## Mycolicibacterium smegmatis MSMEG_2444 (Dienelactone hydrolase family protein)

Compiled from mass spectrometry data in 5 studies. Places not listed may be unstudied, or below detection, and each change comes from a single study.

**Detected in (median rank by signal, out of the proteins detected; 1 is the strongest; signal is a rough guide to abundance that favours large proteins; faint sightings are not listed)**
  cultured cells  rank 1400 of 3600 (5 studies, 450 to 1700)

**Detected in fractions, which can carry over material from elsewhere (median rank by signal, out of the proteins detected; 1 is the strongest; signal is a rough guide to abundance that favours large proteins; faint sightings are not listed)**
  cultured cells, ribosomes  rank 770 of 3100 (1 study)

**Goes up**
  heat shock 45 °C for 3 h vs 37 °C, wild type [Mycolicibacterium smegmatis MC2 155 cultures grown in 7H9 medium]: 1.7-fold (n=3)